**mthfd1l, Monofunctional C1-tetrahydrofolate synthase, mitochondrial, Danio rerio**

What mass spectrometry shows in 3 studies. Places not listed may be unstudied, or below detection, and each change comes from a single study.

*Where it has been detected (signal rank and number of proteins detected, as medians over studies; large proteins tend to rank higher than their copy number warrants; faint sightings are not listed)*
* embryo  no. 620 of 1500 (1 study)
* PAC2 cells  no. 1700 of 6400 (1 study)
* larval trunk  no. 4100 of 6800 (1 study)

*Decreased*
* day 28 (late stationary phase) vs day 4 (early exponential phase), in zebrafish PAC2 embryonic cell line cultured cells: 1.9x (n=3)
* day 18 (early stationary phase) vs day 7 (mid-exponential phase), in zebrafish PAC2 embryonic cell line cultured cells: 2.6x (n=3)